Title: Chlorocebus sabaeus RNA binding motif protein 15 (RBM15)

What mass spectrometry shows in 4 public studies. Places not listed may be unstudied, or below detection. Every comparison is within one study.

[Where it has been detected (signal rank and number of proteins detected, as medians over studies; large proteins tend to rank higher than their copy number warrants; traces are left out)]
Vero E6 cells (Chlorocebus sabaeus with Severe acute respiratory syndrome coronavirus 2) | rank 1500 of 4400 (3 studies, 1200 to 3900)
COS-7 cells | rank 2100 of 7900 (1 study)
Vero E6 cells | rank 2600 of 5100 (2 studies, 1300 to 3900)